Moesin (I79_016134) in Cricetulus griseus [G3HYJ9]

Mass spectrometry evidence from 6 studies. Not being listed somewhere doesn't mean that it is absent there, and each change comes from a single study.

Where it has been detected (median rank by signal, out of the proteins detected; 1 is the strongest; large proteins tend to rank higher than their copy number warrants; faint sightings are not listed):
* CHO-K1 cells — rank 340 of 3700 (4 studies, 140 to 750)
* CHO-K1GS cells — rank 390 of 4700 (1 study)

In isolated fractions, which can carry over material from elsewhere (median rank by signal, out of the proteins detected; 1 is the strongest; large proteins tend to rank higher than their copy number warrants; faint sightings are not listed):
* CHO cells, subcellular fractions pooled — rank 90 of 4600 (1 study)
* CHO cells, culture medium — rank 130 of 1400 (1 study)